**I79_017505 Laminin subunit beta-1, Cricetulus griseus**

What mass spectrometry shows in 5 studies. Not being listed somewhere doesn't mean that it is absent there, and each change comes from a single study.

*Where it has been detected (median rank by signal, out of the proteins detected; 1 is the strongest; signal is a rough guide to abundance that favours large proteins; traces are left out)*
- CHO-K1GS cells — #99 of 4700 (1 study)
- CHO-K1 cells — #260 of 4400 (3 studies, 200 to 470)

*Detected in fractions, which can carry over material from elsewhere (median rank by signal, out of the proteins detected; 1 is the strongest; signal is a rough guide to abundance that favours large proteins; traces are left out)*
- CHO cells, subcellular fractions pooled — #150 of 4600 (1 study)
- CHO cells, culture medium — #260 of 1400 (1 study)

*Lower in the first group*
- stationary phase (168 h) vs exponential growth phase (96 h) [non-antibody-producing CHO-K1GS cells grown in shake-flask culture]: 2.3-fold (n=4)